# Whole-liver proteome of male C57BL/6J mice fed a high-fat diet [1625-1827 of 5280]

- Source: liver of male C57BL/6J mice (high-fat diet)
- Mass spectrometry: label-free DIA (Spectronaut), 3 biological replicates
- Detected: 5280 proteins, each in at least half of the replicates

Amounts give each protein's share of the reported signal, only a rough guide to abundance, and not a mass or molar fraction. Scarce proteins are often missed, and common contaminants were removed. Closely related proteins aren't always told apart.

| rank | gene | protein name | abundance (ppm) | seen in |
| --- | --- | --- | --- | --- |
| 1625 | Tmx2 | Thioredoxin-related transmembrane protein 2 | 75 | 3/3 |
| 1626 | Snx2 | Sorting nexin-2 | 75 | 3/3 |
| 1627 | Copg2 | Coatomer subunit gamma-2 | 75 | 3/3 |
| 1628 | Mrps23 | Small ribosomal subunit protein mS23 | 74 | 3/3 |
| 1629 | Arhgap17 | Rho GTPase-activating protein 17 | 74 | 3/3 |
| 1630 | Sdf2l1 | Stromal cell-derived factor 2-like protein 1 | 74 | 3/3 |
| 1631 | Lss | Lanosterol synthase | 74 | 3/3 |
| 1632 | Mipep | Mitochondrial intermediate peptidase | 74 | 3/3 |
| 1633 | Pura | Transcriptional activator protein Pur-alpha | 74 | 3/3 |
| 1634 | Supt6h | Transcription elongation factor SPT6 | 74 | 3/3 |
| 1635 | Snx5 | Sorting nexin-5 | 74 | 3/3 |
| 1636 | Rab21 | Ras-related protein Rab-21 | 74 | 3/3 |
| 1637 | Vars1 | Valine--tRNA ligase | 73 | 3/3 |
| 1638 | Gid8 | Glucose-induced degradation protein 8 homolog | 73 | 3/3 |
| 1639 | Fermt2 | Fermitin family homolog 2 | 73 | 3/3 |
| 1640 | Ppox | Protoporphyrinogen oxidase | 73 | 3/3 |
| 1641 | Heatr5b | HEAT repeat-containing protein 5B | 73 | 3/3 |
| 1642 | Hmgcl | Hydroxymethylglutaryl-CoA lyase, mitochondrial | 73 | 3/3 |
| 1643 | Hexb | Beta-hexosaminidase subunit beta | 73 | 3/3 |
| 1644 | Mtfr1l | Isoform of Q9CWE0, Mitochondrial fission regulator 1-like | 73 | 3/3 |
| 1645 | Casp7 | Caspase-7 | 73 | 3/3 |
| 1646 | Smyd5 | Protein-lysine N-trimethyltransferase SMYD5 | 73 | 3/3 |
| 1647 | Trappc4 | Trafficking protein particle complex subunit 4 | 73 | 3/3 |
| 1648 | Parn | Poly(A)-specific ribonuclease PARN | 73 | 3/3 |
| 1649 | Mrps5 | Small ribosomal subunit protein uS5m | 73 | 3/3 |
| 1650 | Cdv3 | Protein CDV3 | 73 | 3/3 |
| 1651 | Helz2 | 3'-5' exoribonuclease HELZ2 | 73 | 3/3 |
| 1652 | Dgkz | Diacylglycerol kinase zeta | 73 | 3/3 |
| 1653 | Myh10 | Myosin-10 | 73 | 3/3 |
| 1654 | Cherp | Calcium homeostasis endoplasmic reticulum protein | 73 | 3/3 |
| 1655 | Acacb | Acetyl-CoA carboxylase 2 | 72 | 3/3 |
| 1656 | Atl2 | Atlastin-2 | 72 | 3/3 |
| 1657 | Exoc4 | Exocyst complex component 4 | 72 | 3/3 |
| 1658 | Cyp2c37 | Cytochrome P450 2C37 | 72 | 3/3 |
| 1659 | Oas1g | 2'-5' oligoadenylate synthase | 72 | 3/3 |
| 1660 | Ddx6 | Probable ATP-dependent RNA helicase DDX6 | 72 | 3/3 |
| 1661 | Mrps24 | Small ribosomal subunit protein uS3m | 72 | 3/3 |
| 1662 | Nsfl1c | NSFL1 cofactor p47 | 72 | 3/3 |
| 1663 | Mpo | Myeloperoxidase | 72 | 2/3 |
| 1664 | Dnajc3 | DnaJ homolog subfamily C member 3 | 72 | 3/3 |
| 1665 | Npc1 | NPC intracellular cholesterol transporter 1 | 72 | 3/3 |
| 1666 | Rps20 | Small ribosomal subunit protein uS10 | 72 | 3/3 |
| 1667 | Bin1 | Myc box-dependent-interacting protein 1 | 72 | 3/3 |
| 1668 | Ecsit | Evolutionarily conserved signaling intermediate in Toll pathway, mitochondrial | 72 | 3/3 |
| 1669 | Man2a1 | Alpha-mannosidase 2 | 72 | 3/3 |
| 1670 | Chka | Choline kinase alpha | 72 | 3/3 |
| 1671 | Impa1 | Isoform of O55023, Inositol (Myo)-1(Or 4)-monophosphatase 1 | 71 | 3/3 |
| 1672 | Gmpr2 | GMP reductase 2 | 71 | 3/3 |
| 1673 | Eefsec | Selenocysteine-specific elongation factor | 71 | 3/3 |
| 1674 | Pnpt1 | Polyribonucleotide nucleotidyltransferase 1, mitochondrial | 71 | 3/3 |
| 1675 | Nat2 | Arylamine N-acetyltransferase 2 | 71 | 3/3 |
| 1676 | Zw10 | Centromere/kinetochore protein zw10 homolog | 71 | 3/3 |
| 1677 | Chchd3 | MICOS complex subunit Mic19 | 71 | 3/3 |
| 1678 | QNG1 | Queuosine 5'-phosphate N-glycosylase/hydrolase | 71 | 3/3 |
| 1679 | Mia3 | Transport and Golgi organization protein 1 homolog | 71 | 3/3 |
| 1680 | Pnn | Pinin | 71 | 3/3 |
| 1681 | Sec13 | Protein SEC13 homolog | 71 | 3/3 |
| 1682 | Emc2 | ER membrane protein complex subunit 2 | 71 | 3/3 |
| 1683 | Tmed10 | Transmembrane emp24 domain-containing protein 10 | 71 | 3/3 |
| 1684 | Rell1 | RELT-like protein 1 | 71 | 3/3 |
| 1685 | Sirt2 | NAD-dependent protein deacetylase sirtuin-2 | 71 | 3/3 |
| 1686 | St13 | Hsc70-interacting protein | 71 | 3/3 |
| 1687 | Eif3b | Eukaryotic translation initiation factor 3 subunit B | 70 | 3/3 |
| 1688 | Pafah1b3 | Platelet-activating factor acetylhydrolase IB subunit alpha1 | 70 | 3/3 |
| 1689 | Afdn | Afadin | 70 | 3/3 |
| 1690 | Fbxo22 | F-box only protein 22 | 70 | 3/3 |
| 1691 | Rps15 | Small ribosomal subunit protein uS19 | 70 | 3/3 |
| 1692 | Cul1 | Cullin-1 | 70 | 3/3 |
| 1693 | Spryd4 | SPRY domain-containing protein 4 | 70 | 3/3 |
| 1694 | Hspb1 | Heat shock protein beta-1 | 70 | 3/3 |
| 1695 | Ndufs6 | NADH dehydrogenase [ubiquinone] iron-sulfur protein 6, mitochondrial | 70 | 3/3 |
| 1696 | Slc35d1 | Nucleotide sugar transporter SLC35D1 | 70 | 3/3 |
| 1697 | Rtn4ip1 | NAD(P)H oxidoreductase RTN4IP1, mitochondrial | 70 | 3/3 |
| 1698 | Serpina3k | Serine protease inhibitor A3K | 70 | 3/3 |
| 1699 | Upb1 | Beta-ureidopropionase | 69 | 3/3 |
| 1700 | Slc25a22 | Mitochondrial glutamate carrier 1 | 69 | 3/3 |
| 1701 | Ubr4 | E3 ubiquitin-protein ligase UBR4 | 69 | 3/3 |
| 1702 | Wdr82 | WD repeat-containing protein 82 | 69 | 3/3 |
| 1703 | Odr4 | Protein odr-4 homolog | 69 | 3/3 |
| 1704 | Fbxo6 | F-box only protein 6 | 69 | 3/3 |
| 1705 | Cpsf3 | Cleavage and polyadenylation specificity factor subunit 3 | 69 | 3/3 |
| 1706 | Lamtor1 | Ragulator complex protein LAMTOR1 | 69 | 3/3 |
| 1707 | B4galt3 | Beta-1,4-galactosyltransferase 3 | 69 | 3/3 |
| 1708 | RTRAF | RNA transcription, translation and transport factor protein | 69 | 3/3 |
| 1709 | Psma2 | Proteasome subunit alpha type-2 | 69 | 3/3 |
| 1710 | Ebp | 3-beta-hydroxysteroid-Delta(8),Delta(7)-isomerase | 69 | 3/3 |
| 1711 | Bub3 | Mitotic checkpoint protein BUB3 | 68 | 3/3 |
| 1712 | Lars1 | Leucine--tRNA ligase, cytoplasmic | 68 | 3/3 |
| 1713 | Gm21992 | Isoform of Q8C2Q3, Protein Gm21992 | 68 | 3/3 |
| 1714 | Med27 | Mediator of RNA polymerase II transcription subunit 27 | 68 | 2/3 |
| 1715 | Isoc2a | Isochorismatase domain-containing protein 2A | 68 | 3/3 |
| 1716 | Pmpcb | Mitochondrial-processing peptidase subunit beta | 68 | 3/3 |
| 1717 | Psmb7 | Proteasome subunit beta type-7 | 68 | 3/3 |
| 1718 | Slco1a1 | Solute carrier organic anion transporter family member 1A1 | 68 | 3/3 |
| 1719 | Ido2 | Indoleamine 2,3-dioxygenase 2 | 68 | 3/3 |
| 1720 | Gphn | Isoform of Q8BUV3, Gephyrin | 68 | 3/3 |
| 1721 | Pdxk | Pyridoxal kinase | 68 | 3/3 |
| 1722 | Paqr9 | Membrane progesterone receptor epsilon | 68 | 3/3 |
| 1723 | Ube2o | (E3-independent) E2 ubiquitin-conjugating enzyme UBE2O | 68 | 3/3 |
| 1724 | Fkbp1a | Peptidyl-prolyl cis-trans isomerase FKBP1A | 68 | 3/3 |
| 1725 | Tmem176b | Transmembrane protein 176B | 68 | 3/3 |
| 1726 | Eftud2 | 116 kDa U5 small nuclear ribonucleoprotein component | 67 | 3/3 |
| 1727 | Trim28 | Transcription intermediary factor 1-beta | 67 | 3/3 |
| 1728 | Ptpn11 | Tyrosine-protein phosphatase non-receptor type 11 | 67 | 3/3 |
| 1729 | Dnaja1 | DnaJ homolog subfamily A member 1 | 67 | 3/3 |
| 1730 | Hmgb2 | High mobility group protein B2 | 67 | 3/3 |
| 1731 | Ppp3ca | Protein phosphatase 3 catalytic subunit alpha | 67 | 3/3 |
| 1732 | Rps27l | Small ribosomal subunit protein eS27-like | 67 | 3/3 |
| 1733 | Usp40 | Ubiquitin carboxyl-terminal hydrolase 40 | 67 | 3/3 |
| 1734 | Rwdd1 | RWD domain-containing protein 1 | 67 | 3/3 |
| 1735 | Inpp4a | Inositol polyphosphate-4-phosphatase type I A | 67 | 3/3 |
| 1736 | Crnkl1 | Crooked neck-like protein 1 | 67 | 3/3 |
| 1737 | Sf3a3 | Splicing factor 3A subunit 3 | 67 | 3/3 |
| 1738 | Coa3 | Cytochrome c oxidase assembly factor 3 homolog, mitochondrial | 67 | 3/3 |
| 1739 | Sgta | Small glutamine-rich tetratricopeptide repeat-containing protein alpha | 66 | 3/3 |
| 1740 | Tbc1d13 | TBC1 domain family member 13 | 66 | 3/3 |
| 1741 | Gspt1 | Eukaryotic peptide chain release factor GTP-binding subunit ERF3A | 66 | 3/3 |
| 1742 | Echdc3 | Enoyl-CoA hydratase domain-containing protein 3, mitochondrial | 66 | 3/3 |
| 1743 | Snx9 | Sorting nexin-9 | 66 | 3/3 |
| 1744 | Aqr | RNA helicase aquarius | 66 | 3/3 |
| 1745 | Mlxipl | Carbohydrate-responsive element-binding protein | 66 | 3/3 |
| 1746 | Mtfp1 | Mitochondrial fission process protein 1 | 66 | 3/3 |
| 1747 | Atp6v0a2 | V-type proton ATPase 116 kDa subunit a 2 | 66 | 3/3 |
| 1748 | Capg | Isoform of P24452, Macrophage-capping protein | 66 | 3/3 |
| 1749 | Snu13 | NHP2-like protein 1 | 66 | 3/3 |
| 1750 | Tpm1 | Isoform of P58771, Tropomyosin 1, alpha, isoform CRA_k | 66 | 3/3 |
| 1751 | Bckdhb | 2-oxoisovalerate dehydrogenase subunit beta, mitochondrial | 66 | 3/3 |
| 1752 | Dpp4 | Dipeptidyl peptidase 4 | 66 | 3/3 |
| 1753 | Cstf2 | Cleavage stimulation factor subunit 2 | 65 | 3/3 |
| 1754 | Eps15 | Epidermal growth factor receptor substrate 15 | 65 | 3/3 |
| 1755 | Lpin1 | Phosphatidate phosphatase LPIN1 | 65 | 3/3 |
| 1756 | Cybb | NADPH oxidase 2 | 65 | 3/3 |
| 1757 | Pgm2 | Phosphopentomutase | 65 | 3/3 |
| 1758 | Actr10 | Actin-related protein 10 | 65 | 3/3 |
| 1759 | Timm13 | Mitochondrial import inner membrane translocase subunit Tim13 | 65 | 3/3 |
| 1760 | Sec11a | Signal peptidase complex catalytic subunit SEC11A | 65 | 3/3 |
| 1761 | Usp8 | Ubiquitin carboxyl-terminal hydrolase 8 | 65 | 3/3 |
| 1762 | Kif13b | Kinesin family member 13B | 65 | 3/3 |
| 1763 | Cyp4f14 | Leukotriene-B4 omega-hydroxylase 3 | 65 | 3/3 |
| 1764 | Mocs1 | Molybdenum cofactor biosynthesis protein 1 | 65 | 3/3 |
| 1765 | Gorasp2 | Golgi reassembly-stacking protein 2 | 65 | 3/3 |
| 1766 | Nudt12 | NAD-capped RNA hydrolase NUDT12 | 65 | 3/3 |
| 1767 | Srsf1 | Serine/arginine-rich splicing factor 1 | 65 | 3/3 |
| 1768 | Nucb1 | Nucleobindin-1 | 65 | 3/3 |
| 1769 | Rab18 | Ras-related protein Rab-18 | 65 | 3/3 |
| 1770 | Tnpo2 | Transportin-2 | 65 | 3/3 |
| 1771 | Acsm3 | Acyl-coenzyme A synthetase ACSM3, mitochondrial | 65 | 3/3 |
| 1772 | Erh | Enhancer of rudimentary homolog | 65 | 3/3 |
| 1773 | Nhlrc2 | NHL repeat-containing protein 2 | 65 | 3/3 |
| 1774 | Gvin1 | Interferon-induced very large GTPase 1 | 65 | 3/3 |
| 1775 | Cab39l | Calcium-binding protein 39-like | 64 | 3/3 |
| 1776 | Kif1b | Kinesin-like protein KIF1B | 64 | 3/3 |
| 1777 | Tubb6 | Tubulin beta-6 chain | 64 | 3/3 |
| 1778 | Chmp3 | Charged multivesicular body protein 3 | 64 | 3/3 |
| 1779 | Snx1 | Sorting nexin-1 | 64 | 3/3 |
| 1780 | Slc67a1 | Solute carrier family 22 member 18 | 64 | 3/3 |
| 1781 | Ssrp1 | FACT complex subunit SSRP1 | 64 | 3/3 |
| 1782 | Ptcd3 | Small ribosomal subunit protein mS39 | 64 | 3/3 |
| 1783 | Akr1c20 | Aldo_ket_red domain-containing protein | 64 | 3/3 |
| 1784 | Pfkl | ATP-dependent 6-phosphofructokinase, liver type | 64 | 3/3 |
| 1785 | Fam210a | Protein FAM210A | 64 | 3/3 |
| 1786 | Hgsnat | Heparan-alpha-glucosaminide N-acetyltransferase | 64 | 3/3 |
| 1787 | Zbtb20 | Zinc finger and BTB domain-containing protein 20 | 64 | 3/3 |
| 1788 | Abhd3 | Phospholipase ABHD3 | 64 | 3/3 |
| 1789 | Shtn1 | Shootin-1 | 64 | 3/3 |
| 1790 | Sltm | SAFB-like transcription modulator | 64 | 3/3 |
| 1791 | F11 | Coagulation factor XI | 64 | 3/3 |
| 1792 | Card6 | CARD domain-containing protein | 64 | 2/3 |
| 1793 | Pdcd6ip | Programmed cell death 6-interacting protein | 64 | 3/3 |
| 1794 | Xrn2 | 5'-3' exoribonuclease 2 | 63 | 3/3 |
| 1795 | Prrc1 | Protein PRRC1 | 63 | 3/3 |
| 1796 | Pml | Protein PML | 63 | 3/3 |
| 1797 | Bsg | Basigin | 63 | 3/3 |
| 1798 | Bola2 | BolA-like protein 2 | 63 | 3/3 |
| 1799 | Lipt2 | Octanoyl-[acyl-carrier-protein]:protein N-octanoyltransferase LIPT2, mitochondrial | 63 | 3/3 |
| 1800 | Flad1 | FAD synthase | 63 | 3/3 |
| 1801 | Sec61a2 | Protein transport protein Sec61 subunit alpha isoform 2 | 63 | 3/3 |
| 1802 | Khsrp | Far upstream element-binding protein 2 | 63 | 3/3 |
| 1803 | Dym | Dymeclin | 63 | 3/3 |
| 1804 | Slfn5 | Schlafen family member 5 | 63 | 3/3 |
| 1805 | Huwe1 | E3 ubiquitin-protein ligase HUWE1 | 63 | 3/3 |
| 1806 | Aimp1 | Aminoacyl tRNA synthase complex-interacting multifunctional protein 1 | 63 | 3/3 |
| 1807 | As3mt | Arsenite methyltransferase | 63 | 3/3 |
| 1808 | Supt4h1a/Supt4h1b | Transcription elongation factor SPT4-A | 63 | 3/3 |
| 1809 | Igkv19-93 | Ig-like domain-containing protein | 63 | 3/3 |
| 1810 | Rimoc1 | RAB7A-interacting MON1-CCZ1 complex subunit 1 | 63 | 3/3 |
| 1811 | Hibadh | 3-hydroxyisobutyrate dehydrogenase, mitochondrial | 63 | 3/3 |
| 1812 | Bccip | BRCA2 and CDKN1A-interacting protein | 63 | 3/3 |
| 1813 | Clptm1l | Lipid scramblase CLPTM1L | 63 | 3/3 |
| 1814 | Actr2 | Actin-related protein 2 | 62 | 3/3 |
| 1815 | Hnmt | Histamine N-methyltransferase | 62 | 3/3 |
| 1816 | Grb14 | Growth factor receptor-bound protein 14 | 62 | 3/3 |
| 1817 | Snrnp200 | U5 small nuclear ribonucleoprotein 200 kDa helicase | 62 | 3/3 |
| 1818 | Ndufs7 | NADH dehydrogenase [ubiquinone] iron-sulfur protein 7, mitochondrial | 62 | 3/3 |
| 1819 | F2 | Prothrombin | 62 | 3/3 |
| 1820 | Rbmx | RNA-binding motif protein, X chromosome | 62 | 3/3 |
| 1821 | Itpa | Inosine triphosphate pyrophosphatase | 62 | 3/3 |
| 1822 | B4galnt1 | Beta-1,4 N-acetylgalactosaminyltransferase 1 | 62 | 3/3 |
| 1823 | Fggy | FGGY carbohydrate kinase domain-containing protein | 62 | 3/3 |
| 1824 | Naa16 | N-alpha-acetyltransferase 16, NatA auxiliary subunit | 62 | 3/3 |
| 1825 | Pnkd | Probable thioesterase PNKD | 62 | 3/3 |
| 1826 | Sts | Steryl-sulfatase | 62 | 3/3 |
| 1827 | Hnrnpa3 | Heterogeneous nuclear ribonucleoprotein A3 | 62 | 3/3 |